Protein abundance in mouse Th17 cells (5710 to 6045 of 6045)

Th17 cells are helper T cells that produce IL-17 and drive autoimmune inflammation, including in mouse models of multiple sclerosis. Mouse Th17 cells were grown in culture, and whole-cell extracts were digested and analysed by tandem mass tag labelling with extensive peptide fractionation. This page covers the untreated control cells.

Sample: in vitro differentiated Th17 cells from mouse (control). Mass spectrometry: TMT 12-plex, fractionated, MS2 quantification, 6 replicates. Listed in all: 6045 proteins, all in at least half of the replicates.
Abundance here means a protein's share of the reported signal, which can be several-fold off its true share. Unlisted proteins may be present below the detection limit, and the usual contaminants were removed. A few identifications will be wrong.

| rank | symbol | protein | share (ppm) |
| --- | --- | --- | --- |
| 5710 | Ptpn5 | Tyrosine-protein phosphatase non-receptor type 5 | 12 |
| 5711 | Pdrg1 | p53 and DNA damage-regulated protein 1 | 12 |
| 5712 | Rilpl2 | RILP-like protein 2 | 12 |
| 5713 | Dapk3 | Death-associated protein kinase 3 | 12 |
| 5714 | Lrrc32 | Transforming growth factor beta activator LRRC32 | 12 |
| 5715 | Rbfa | Putative ribosome-binding factor A, mitochondrial | 12 |
| 5716 | Cdc26 | Anaphase-promoting complex subunit CDC26 | 12 |
| 5717 | Pus7l | Pseudouridylate synthase PUS7L | 12 |
| 5718 | Ubn1 | Ubinuclein-1 | 12 |
| 5719 | Proser1 | Proline and serine-rich protein 1 | 12 |
| 5720 | Otud7b | OTU domain-containing protein 7B | 12 |
| 5721 | Rbm4b | RNA-binding protein 4B | 12 |
| 5722 | Pigg | Phosphatidylinositol glycan anchor biosynthesis, class G | 12 |
| 5723 | Znf526 | Zinc finger protein 526 | 12 |
| 5724 | Abhd14a | Protein ABHD14A | 12 |
| 5725 | Pip4k2a | Phosphatidylinositol 5-phosphate 4-kinase type-2 alpha | 12 |
| 5726 | Pak4 | Serine/threonine-protein kinase PAK 4 | 12 |
| 5727 | Rab6b | Ras-related protein Rab-6B | 12 |
| 5728 | Chmp3 | Charged multivesicular body protein 3 | 12 |
| 5729 | 1700066M21Rik | Mitochondrial protein C2orf69 homolog | 12 |
| 5730 | Med18 | Mediator of RNA polymerase II transcription subunit 18 | 12 |
| 5731 | Mkln1 | Muskelin | 12 |
| 5732 | Glyctk | Glycerate kinase | 11 |
| 5733 | Cnot6 | CCR4-NOT transcription complex subunit 6 | 11 |
| 5734 | Atg13 | Autophagy-related protein 13 | 11 |
| 5735 | Trpc4ap | Short transient receptor potential channel 4-associated protein | 11 |
| 5736 | Micall1 | MICAL-like protein 1 | 11 |
| 5737 | Rttn | Rotatin | 11 |
| 5738 | Alg8 | Dolichyl pyrophosphate Glc1Man9GlcNAc2 alpha-1,3-glucosyltransferase | 11 |
| 5739 | Cd2 | T-cell surface antigen CD2 | 11 |
| 5740 | Hexim2 | Protein HEXIM2 | 11 |
| 5741 | Elf2 | ETS-related transcription factor Elf-2 | 11 |
| 5742 | Man2a2 | Alpha-mannosidase 2x | 11 |
| 5743 | Itpripl1 | Inositol 1,4,5-trisphosphate receptor-interacting protein-like 1 | 11 |
| 5744 | Sqle | Squalene monooxygenase | 11 |
| 5745 | Pde4dip | Myomegalin | 11 |
| 5746 | Uckl1 | Uridine-cytidine kinase-like 1 | 11 |
| 5747 | Decr2 | Peroxisomal 2,4-dienoyl-CoA reductase [(3E)-enoyl-CoA-producing] | 11 |
| 5748 | Fhl1 | Four and a half LIM domains protein 1 | 11 |
| 5749 | Eif4a2 | Eukaryotic initiation factor 4A-II | 11 |
| 5750 | Mettl9 | Protein-L-histidine N-pros-methyltransferase | 11 |
| 5751 | Sema7a | Semaphorin-7A | 11 |
| 5752 | Hgsnat | Heparan-alpha-glucosaminide N-acetyltransferase | 11 |
| 5753 | Troap | Tastin | 11 |
| 5754 | Cped1 | Cadherin-like and PC-esterase domain-containing 1 | 11 |
| 5755 | Ipo8 | Importin-8 | 11 |
| 5756 | Fcsk | L-fucose kinase | 11 |
| 5757 | Nek4 | Serine/threonine-protein kinase Nek4 | 11 |
| 5758 | Lrrc42 | Leucine-rich repeat-containing protein 42 | 11 |
| 5759 | Nufip1 | FMR1-interacting protein NUFIP1 | 11 |
| 5760 | Rap2c | Ras-related protein Rap-2c | 11 |
| 5761 | Arl6 | ADP-ribosylation factor-like protein 6 | 11 |
| 5762 | Myh1 | Myosin-1 | 11 |
| 5763 | Hps6 | BLOC-2 complex member HPS6 | 11 |
| 5764 | Prdm15 | PR domain zinc finger protein 15 | 11 |
| 5765 | Tbl1x | F-box-like/WD repeat-containing protein TBL1X | 11 |
| 5766 | Elac1 | Zinc phosphodiesterase ELAC protein 1 | 10 |
| 5767 | Rnf214 | RING finger protein 214 | 10 |
| 5768 | Ubqln2 | Ubiquilin-2 | 10 |
| 5769 | Slc23a2 | Solute carrier family 23 member 2 | 10 |
| 5770 | Arfip2 | Arfaptin-2 | 10 |
| 5771 | Rxrb | Retinoic acid receptor RXR-beta | 10 |
| 5772 | Sav1 | Protein salvador homolog 1 | 10 |
| 5773 | Casp7 | Caspase-7 | 10 |
| 5774 | Gse1 | Genetic suppressor element 1 | 10 |
| 5775 | Msmo1 | Methylsterol monooxygenase 1 | 10 |
| 5776 | Carnmt1 | Carnosine N-methyltransferase | 10 |
| 5777 | Tasp1 | Threonine aspartase 1 | 10 |
| 5778 | Smap1 | Stromal membrane-associated protein 1 | 10 |
| 5779 | Cdh17 | Cadherin-17 | 10 |
| 5780 | Mrm2 | rRNA methyltransferase 2, mitochondrial | 10 |
| 5781 | Bend3 | BEN domain-containing protein 3 | 10 |
| 5782 | Tab2 | TGF-beta-activated kinase 1 and MAP3K7-binding protein 2 | 10 |
| 5783 | Fem1b | Protein fem-1 homolog B | 10 |
| 5784 | Tmem177 | Transmembrane protein 177 | 10 |
| 5785 | Rassf2 | Ras association domain-containing protein 2 | 9.9 |
| 5786 | Kcmf1 | E3 ubiquitin-protein ligase KCMF1 | 9.9 |
| 5787 | Wdr77 | Methylosome protein WDR77 | 9.9 |
| 5788 | Flad1 | FAD synthase | 9.9 |
| 5789 | Dhrs13 | Dehydrogenase/reductase SDR family member 13 | 9.9 |
| 5790 | Kmt5b | Histone-lysine N-methyltransferase KMT5B | 9.8 |
| 5791 | Itpkc | Inositol-trisphosphate 3-kinase C | 9.8 |
| 5792 | Nudt4 | Diphosphoinositol polyphosphate phosphohydrolase 2 | 9.8 |
| 5793 | Gnl3l | Guanine nucleotide-binding protein-like 3-like protein | 9.8 |
| 5794 | Dap | Death-associated protein 1 | 9.8 |
| 5795 | Eif1 | Eukaryotic translation initiation factor 1 | 9.8 |
| 5796 | Alkbh1 | Nucleic acid dioxygenase ALKBH1 | 9.8 |
| 5797 | Atxn1l | Ataxin-1-like | 9.7 |
| 5798 | Vps37a | Vacuolar protein sorting-associated protein 37A | 9.7 |
| 5799 | Znf672 | Zinc finger protein 672 | 9.6 |
| 5800 | Pot1 | Protection of telomeres protein 1 | 9.6 |
| 5801 | 2310022B05Rik | Uncharacterized protein C1orf198 homolog | 9.6 |
| 5802 | Adprs | ADP-ribosylhydrolase ARH3 | 9.6 |
| 5803 | Cep95 | Centrosomal protein of 95 kDa | 9.6 |
| 5804 | Dtl | Denticleless protein homolog | 9.6 |
| 5805 | C78339 | Family with sequence similarity 8, member A1 | 9.6 |
| 5806 | Znhit2 | Zinc finger HIT domain-containing protein 2 | 9.5 |
| 5807 | Arhgap10 | Rho GTPase-activating protein 10 | 9.5 |
| 5808 | Nemp2 | Nuclear envelope integral membrane protein 2 | 9.5 |
| 5809 | Med26 | Mediator of RNA polymerase II transcription subunit 26 | 9.5 |
| 5810 | Wdtc1 | WD and tetratricopeptide repeats protein 1 | 9.4 |
| 5811 | Dcakd | Dephospho-CoA kinase domain-containing protein | 9.4 |
| 5812 | Sirt4 | NAD-dependent protein lipoamidase sirtuin-4, mitochondrial | 9.4 |
| 5813 | Yipf3 | Protein YIPF3 | 9.4 |
| 5814 | Polr2k | DNA-directed RNA polymerases I, II, and III subunit RPABC4 | 9.4 |
| 5815 | Gm2663 | Predicted gene 2663 | 9.3 |
| 5816 | Als2 | Alsin | 9.3 |
| 5817 | Znrd2 | Protein ZNRD2 | 9.3 |
| 5818 | Smtn | Smoothelin | 9.3 |
| 5819 | Nudcd2 | NudC domain-containing protein 2 | 9.3 |
| 5820 | Alkbh4 | Alpha-ketoglutarate-dependent dioxygenase alkB homolog 4 | 9.2 |
| 5821 | Rmi1 | RecQ-mediated genome instability protein 1 | 9.2 |
| 5822 | Tada3 | Transcriptional adapter 3 | 9.2 |
| 5823 | Serpina10 | Protein Z-dependent protease inhibitor | 9.2 |
| 5824 | Nubpl | Iron-sulfur cluster transfer protein NUBPL | 9.1 |
| 5825 | Akr1e2 | 1,5-anhydro-D-fructose reductase | 9.1 |
| 5826 | Ptprs | Receptor-type tyrosine-protein phosphatase S | 9.1 |
| 5827 | Sqstm1 | Sequestosome-1 | 9.1 |
| 5828 | Ulk3 | Serine/threonine-protein kinase ULK3 | 9.1 |
| 5829 | Pole4 | DNA polymerase epsilon subunit 4 | 9.1 |
| 5830 | Mocs1 | Molybdenum cofactor biosynthesis protein 1 | 9.1 |
| 5831 | Znf524 | Zinc finger protein 524 | 9.1 |
| 5832 | Lipt1 | Lipoyl amidotransferase LIPT1, mitochondrial | 9.1 |
| 5833 | Rgs12 | Regulator of G-protein signaling 12 | 9.1 |
| 5834 | Laptm5 | Lysosomal-associated transmembrane protein 5 | 9 |
| 5835 | Mbip | MAP3K12-binding inhibitory protein 1 | 9 |
| 5836 | Dhx57 | Putative ATP-dependent RNA helicase DHX57 | 9 |
| 5837 | Selplg | P-selectin glycoprotein ligand 1 | 8.9 |
| 5838 | Ttc1 | Tetratricopeptide repeat protein 1 | 8.9 |
| 5839 | Syngr3 | Synaptogyrin-3 | 8.9 |
| 5840 | Axl | Tyrosine-protein kinase receptor UFO | 8.9 |
| 5841 | Wdr91 | WD repeat-containing protein 91 | 8.8 |
| 5842 | Mbd6 | Methyl-CpG-binding domain protein 6 | 8.8 |
| 5843 | Mrpl32 | Large ribosomal subunit protein bL32m | 8.8 |
| 5844 | Nt5dc1 | 5'-nucleotidase domain-containing protein 1 | 8.7 |
| 5845 | Ccnb2 | G2/mitotic-specific cyclin-B2 | 8.7 |
| 5846 | Adat3 | Probable inactive tRNA-specific adenosine deaminase-like protein 3 | 8.7 |
| 5847 | Tbc1d22b | TBC1 domain family, member 22B | 8.7 |
| 5848 | Znhit3 | Zinc finger HIT domain-containing protein 3 | 8.6 |
| 5849 | Pomp | Proteasome maturation protein | 8.6 |
| 5850 | Zfp62 | Zinc finger protein 62 | 8.6 |
| 5851 | Uxs1 | UDP-glucuronic acid decarboxylase 1 | 8.6 |
| 5852 | Rnf115 | E3 ubiquitin-protein ligase RNF115 | 8.5 |
| 5853 | Hspbp1 | Hsp70-binding protein 1 | 8.5 |
| 5854 | Ezh1 | Histone-lysine N-methyltransferase EZH1 | 8.5 |
| 5855 | Unk | RING finger protein unkempt homolog | 8.5 |
| 5856 | Clip2 | CAP-Gly domain-containing linker protein 2 | 8.5 |
| 5857 | Tmc8 | Transmembrane channel-like protein 8 | 8.4 |
| 5858 | Ccp110 | Centriolar coiled-coil protein of 110 kDa | 8.4 |
| 5859 | Cr1l | Complement component receptor 1-like protein | 8.4 |
| 5860 | C1d | Nuclear nucleic acid-binding protein C1D | 8.3 |
| 5861 | Nap1l1 | Nucleosome assembly protein 1-like 1 | 8.3 |
| 5862 | Nagpa | N-acetylglucosamine-1-phosphodiester alpha-N-acetylglucosaminidase | 8.2 |
| 5863 | Srpk2 | SRSF protein kinase 2 | 8.2 |
| 5864 | Fam3a | Protein FAM3A | 8.2 |
| 5865 | Gpn3 | GPN-loop GTPase 3 | 8.2 |
| 5866 | Crtc3 | CREB-regulated transcription coactivator 3 | 8.1 |
| 5867 | Hspa1a | Heat shock 70 kDa protein 1A | 8.1 |
| 5868 | Med13 | Mediator of RNA polymerase II transcription subunit 13 | 8.1 |
| 5869 | Tpmt | Thiopurine S-methyltransferase | 8.1 |
| 5870 | Mgmt | Methylated-DNA--protein-cysteine methyltransferase | 8.1 |
| 5871 | Rufy2 | RUN and FYVE domain-containing protein 2 | 8 |
| 5872 | Cd38 | ADP-ribosyl cyclase/cyclic ADP-ribose hydrolase 1 | 8 |
| 5873 | Arf6 | ADP-ribosylation factor 6 | 7.9 |
| 5874 | Bend5 | BEN domain-containing protein 5 | 7.9 |
| 5875 | Hgh1 | Protein HGH1 homolog | 7.9 |
| 5876 | Mboat2 | Lysophospholipid acyltransferase 2 | 7.9 |
| 5877 | Ccdc71 | Coiled-coil domain-containing protein 71 | 7.9 |
| 5878 | Slf1 | SMC5-SMC6 complex localization factor protein 1 | 7.9 |
| 5879 | Sh3rf1 | E3 ubiquitin-protein ligase SH3RF1 | 7.8 |
| 5880 | Nudt19 | Acyl-coenzyme A diphosphatase NUDT19 | 7.8 |
| 5881 | Slx4ip | Protein SLX4IP | 7.8 |
| 5882 | Sprtn | DNA-dependent metalloprotease SPRTN | 7.8 |
| 5883 | Ap5m1 | AP-5 complex subunit mu-1 | 7.7 |
| 5884 | Stambpl1 | AMSH-like protease | 7.7 |
| 5885 | Etnk1 | Ethanolamine kinase 1 | 7.7 |
| 5886 | Alg3 | Dol-P-Man:Man(5)GlcNAc(2)-PP-Dol alpha-1,3-mannosyltransferase | 7.7 |
| 5887 | Znf219 | Zinc finger protein 219 | 7.7 |
| 5888 | Dennd1b | DENN domain-containing protein 1B | 7.6 |
| 5889 | Rbbp4 | Histone-binding protein RBBP4 | 7.6 |
| 5890 | Rasa3 | Ras GTPase-activating protein 3 | 7.5 |
| 5891 | Hspa13 | Heat shock 70 kDa protein 13 | 7.5 |
| 5892 | Eloc | Elongin-C | 7.4 |
| 5893 | Max | Protein max | 7.4 |
| 5894 | Bloc1s3 | Biogenesis of lysosome-related organelles complex 1 subunit 3 | 7.4 |
| 5895 | Usp37 | Ubiquitin carboxyl-terminal hydrolase 37 | 7.4 |
| 5896 | Pop4 | Ribonuclease P protein subunit p29 | 7.4 |
| 5897 | Phf20 | PHD finger protein 20 | 7.3 |
| 5898 | Rabggtb | Geranylgeranyl transferase type-2 subunit beta | 7.3 |
| 5899 | Traf6 | TNF receptor-associated factor 6 | 7.3 |
| 5900 | 2410002F23Rik | RIKEN cDNA 2410002F23 gene | 7.3 |
| 5901 | Lysmd1 | LysM and putative peptidoglycan-binding domain-containing protein 1 | 7.3 |
| 5902 | Hemgn | Hemogen | 7.2 |
| 5903 | Med13l | Mediator of RNA polymerase II transcription subunit 13-like | 7.2 |
| 5904 | Mfsd5 | Molybdate-anion transporter | 7.2 |
| 5905 | Capn7 | Calpain-7 | 7.2 |
| 5906 | Heca | Hdc homolog, cell cycle regulator | 7.2 |
| 5907 | Cklf | Chemokine-like factor | 7.2 |
| 5908 | Tsc1 | Hamartin | 7.1 |
| 5909 | Cenpi | Centromere protein I | 7 |
| 5910 | Atp13a2 | Polyamine-transporting ATPase 13A2 | 6.9 |
| 5911 | Enpp4 | Bis(5'-adenosyl)-triphosphatase enpp4 | 6.9 |
| 5912 | Aldh1l2 | Mitochondrial 10-formyltetrahydrofolate dehydrogenase | 6.9 |
| 5913 | Mtfmt | Methionyl-tRNA formyltransferase, mitochondrial | 6.9 |
| 5914 | Map3k3 | Mitogen-activated protein kinase kinase kinase 3 | 6.9 |
| 5915 | Fam241a | Uncharacterized protein FAM241A | 6.9 |
| 5916 | Rundc1 | RUN domain-containing protein 1 | 6.8 |
| 5917 | Zfpm1 | Zinc finger protein ZFPM1 | 6.8 |
| 5918 | Akap12 | A-kinase anchor protein 12 | 6.8 |
| 5919 | Col18a1 | Collagen alpha-1(XVIII) chain | 6.8 |
| 5920 | Angel2 | Protein angel homolog 2 | 6.8 |
| 5921 | Pigu | Phosphatidylinositol glycan anchor biosynthesis class U protein | 6.7 |
| 5922 | Timm23 | Mitochondrial import inner membrane translocase subunit Tim23 | 6.6 |
| 5923 | Cdca3 | Cell division cycle-associated protein 3 | 6.6 |
| 5924 | Fam83d | Protein FAM83D | 6.6 |
| 5925 | Bcs1l | Mitochondrial chaperone BCS1 | 6.6 |
| 5926 | Tasor2 | Protein TASOR 2 | 6.6 |
| 5927 | Mfhas1 | Malignant fibrous histiocytoma-amplified sequence 1 homolog | 6.5 |
| 5928 | Zbtb4 | Zinc finger and BTB domain-containing protein 4 | 6.5 |
| 5929 | Fhit | Bis(5'-adenosyl)-triphosphatase | 6.5 |
| 5930 | Pkmyt1 | Membrane-associated tyrosine- and threonine-specific cdc2-inhibitory kinase | 6.5 |
| 5931 | Tp53 | Cellular tumor antigen p53 | 6.4 |
| 5932 | Ybx3 | Y-box-binding protein 3 | 6.4 |
| 5933 | Pibf1 | Progesterone immunomodulatory-binding factor 1 | 6.3 |
| 5934 | Dpy19l1 | Protein C-mannosyl-transferase DPY19L1 | 6.3 |
| 5935 | Ikbke | Inhibitor of nuclear factor kappa-B kinase subunit epsilon | 6.3 |
| 5936 | Tob2 | Protein Tob2 | 6.3 |
| 5937 | Plekha3 | Pleckstrin homology domain-containing family A member 3 | 6.3 |
| 5938 | Fkbpl | FK506-binding protein-like | 6.3 |
| 5939 | Mlycd | Malonyl-CoA decarboxylase, mitochondrial | 6.2 |
| 5940 | Fntb | Protein farnesyltransferase subunit beta | 6.2 |
| 5941 | Dgkz | Diacylglycerol kinase | 6.2 |
| 5942 | A930001N09Rik | CREB3 regulatory factor | 6.1 |
| 5943 | Slc9a1 | Sodium/hydrogen exchanger 1 | 6.1 |
| 5944 | Gnaq | Guanine nucleotide-binding protein G(q) subunit alpha | 6.1 |
| 5945 | Nsmaf | Protein FAN | 6.1 |
| 5946 | Cep43 | Centrosomal protein 43 | 6.1 |
| 5947 | Pglyrp2 | N-acetylmuramoyl-L-alanine amidase | 6 |
| 5948 | Hsf1 | Heat shock factor protein 1 | 5.9 |
| 5949 | Ipo13 | Importin-13 | 5.9 |
| 5950 | Abhd16a | Phosphatidylserine lipase ABHD16A | 5.9 |
| 5951 | Ankrd49 | Ankyrin repeat domain-containing protein 49 | 5.9 |
| 5952 | Jade3 | Protein Jade-3 | 5.8 |
| 5953 | Selenos | Selenoprotein S | 5.8 |
| 5954 | Wipi2 | WD repeat domain phosphoinositide-interacting protein 2 | 5.7 |
| 5955 | Slc25a16 | Solute carrier family 25 member 16 | 5.7 |
| 5956 | Apba3 | Amyloid-beta A4 precursor protein-binding family A member 3 | 5.7 |
| 5957 | Abitram | Protein Abitram | 5.6 |
| 5958 | Bbc3 | Bcl-2-binding component 3 | 5.6 |
| 5959 | Atpaf2 | ATP synthase mitochondrial F1 complex assembly factor 2 | 5.5 |
| 5960 | Itch | E3 ubiquitin-protein ligase Itchy | 5.5 |
| 5961 | Rad51d | DNA repair protein RAD51 homolog 4 | 5.4 |
| 5962 | Zscan21 | Zinc finger and SCAN domain-containing protein 21 | 5.3 |
| 5963 | Usb1 | U6 snRNA phosphodiesterase 1 | 5.3 |
| 5964 | Ric1 | Guanine nucleotide exchange factor subunit RIC1 | 5.3 |
| 5965 | Slc20a1 | Sodium-dependent phosphate transporter 1 | 5.3 |
| 5966 | Dcun1d5 | DCN1-like protein | 5.2 |
| 5967 | Pmf1 | Polyamine-modulated factor 1 | 5.2 |
| 5968 | Mmtag2 | Multiple myeloma tumor-associated protein 2 homolog | 5.1 |
| 5969 | Edem1 | ER degradation-enhancing alpha-mannosidase-like protein 1 | 5.1 |
| 5970 | Mblac2 | Acyl-coenzyme A thioesterase MBLAC2 | 5.1 |
| 5971 | Ethe1 | Persulfide dioxygenase ETHE1, mitochondrial | 5 |
| 5972 | Rcbtb2 | RCC1 and BTB domain-containing protein 2 | 5 |
| 5973 | Pacc1 | Proton-activated chloride channel | 4.9 |
| 5974 | Gtpbp5 | GTP binding protein 5, isoform CRA_a | 4.9 |
| 5975 | Tmem38b | Trimeric intracellular cation channel type B | 4.8 |
| 5976 | Pms2 | Mismatch repair endonuclease PMS2 | 4.8 |
| 5977 | Gopc | Golgi-associated PDZ and coiled-coil motif-containing protein | 4.8 |
| 5978 | Abhd17c | Alpha/beta hydrolase domain-containing protein 17C | 4.8 |
| 5979 | Mon1a | Vacuolar fusion protein MON1 homolog A | 4.8 |
| 5980 | Gas2l3 | GAS2-like protein 3 | 4.7 |
| 5981 | Nqo2 | Ribosyldihydronicotinamide dehydrogenase [quinone] | 4.7 |
| 5982 | Lrig1 | Leucine-rich repeats and immunoglobulin-like domains protein 1 | 4.6 |
| 5983 | Nt5dc2 | 5'-nucleotidase domain-containing 2 | 4.6 |
| 5984 | Hps1 | Hermansky-Pudlak syndrome 1 protein homolog | 4.6 |
| 5985 | Il4r | Interleukin-4 receptor subunit alpha | 4.5 |
| 5986 | Ctsb | Cathepsin B | 4.5 |
| 5987 | Ncf2 | Neutrophil cytosol factor 2 | 4.5 |
| 5988 | Nfkbid | NF-kappa-B inhibitor delta | 4.5 |
| 5989 | Aldob | Fructose-bisphosphate aldolase B | 4.5 |
| 5990 | Plaat3 | Phospholipase A and acyltransferase 3 | 4.4 |
| 5991 | Chkb | Choline/ethanolamine kinase | 4.4 |
| 5992 | Npm3 | Nucleoplasmin-3 | 4.3 |
| 5993 | Camkk1 | Calcium/calmodulin-dependent protein kinase kinase 1 | 4.3 |
| 5994 | Crk | Adapter molecule crk | 4.3 |
| 5995 | Nrm | Nurim | 4.3 |
| 5996 | Derl2 | Derlin-2 | 4.3 |
| 5997 | Frmd6 | FERM domain-containing protein 6 | 4.3 |
| 5998 | Sidt2 | SID1 transmembrane family member 2 | 4.3 |
| 5999 | Znf629 | Zinc finger protein 629 | 4.2 |
| 6000 | Pithd1 | PITH domain-containing protein 1 | 4.1 |
| 6001 | Tm7sf3 | Transmembrane 7 superfamily member 3 | 4.1 |
| 6002 | Cnot11 | CCR4-NOT transcription complex subunit 11 | 4 |
| 6003 | Brwd1 | Bromodomain and WD repeat-containing protein 1 | 4 |
| 6004 | Ofd1 | Centriole and centriolar satellite protein OFD1 | 4 |
| 6005 | Pik3ip1 | Phosphoinositide-3-kinase-interacting protein 1 | 4 |
| 6006 | 0610009B22Rik | MCG6979, isoform CRA_a | 4 |
| 6007 | Ube2q1 | Ubiquitin-conjugating enzyme E2 Q1 | 3.9 |
| 6008 | Rinl | Ras and Rab interactor-like protein | 3.9 |
| 6009 | Firrm | FIGNL1-interacting regulator of recombination and mitosis | 3.9 |
| 6010 | Mblac1 | Metallo-beta-lactamase domain-containing protein 1 | 3.9 |
| 6011 | Lsm8 | U6 snRNA-associated Sm-like protein LSm8 | 3.9 |
| 6012 | Slc2a6 | Solute carrier family 2, facilitated glucose transporter member 6 | 3.8 |
| 6013 | Dhrsx | Polyprenol dehydrogenase | 3.8 |
| 6014 | Ccdc61 | Centrosomal protein CCDC61 | 3.7 |
| 6015 | Atp11c | Phospholipid-transporting ATPase 11C | 3.7 |
| 6016 | H2-T10 | Histocompatibility 2, T region locus 10 | 3.7 |
| 6017 | Shc1 | SHC-transforming protein 1 | 3.6 |
| 6018 | Rfxap | Regulatory factor X-associated protein | 3.6 |
| 6019 | Gtf2a2 | Transcription initiation factor IIA subunit 2 | 3.6 |
| 6020 | Lama5 | Laminin subunit alpha-5 | 3.6 |
| 6021 | Nudt18 | 8-oxo-dGDP phosphatase NUDT18 | 3.6 |
| 6022 | Akirin2 | Akirin-2 | 3.5 |
| 6023 | Bak1 | Bcl-2 homologous antagonist/killer | 3.5 |
| 6024 | Hif1a | Hypoxia-inducible factor 1-alpha | 3.5 |
| 6025 | Sphk2 | Sphingosine kinase 2 | 3.4 |
| 6026 | Nedd4l | E3 ubiquitin-protein ligase NEDD4-like | 3.4 |
| 6027 | Cd226 | CD226 antigen | 3.4 |
| 6028 | Lgals9 | Galectin | 3.3 |
| 6029 | Irf5 | Interferon regulatory factor 5 | 3.3 |
| 6030 | Apobr | Apolipoprotein B receptor | 3.3 |
| 6031 | Nfatc2ip | NFATC2-interacting protein | 3.3 |
| 6032 | Mppe1 | Metallophosphoesterase 1 | 3.3 |
| 6033 | Gnpda2 | Glucosamine-6-phosphate deaminase 2 | 3.2 |
| 6034 | Stk3 | Serine/threonine-protein kinase 3 | 3.2 |
| 6035 | Tysnd1 | Peroxisomal leader peptide-processing protease | 3.2 |
| 6036 | Znf516 | Zinc finger protein 516 | 3.1 |
| 6037 | Whr1 | Winged helix repair factor 1 | 3 |
| 6038 | Napepld | N-acyl-phosphatidylethanolamine-hydrolyzing phospholipase D | 2.9 |
| 6039 | Myc | Myc proto-oncogene protein | 2.9 |
| 6040 | Srebf1 | Sterol regulatory element-binding protein 1 | 2.9 |
| 6041 | Jmy | Junction-mediating and -regulatory protein | 2.7 |
| 6042 | 4933427D14Rik | RIKEN cDNA 4933427D14 gene | 2.6 |
| 6043 | Dgat1 | Diacylglycerol O-acyltransferase 1 | 2.6 |
| 6044 | Neu3 | Sialidase-3 | 2.5 |
| 6045 | Kdm7a | Lysine-specific demethylase 7A | 2.4 |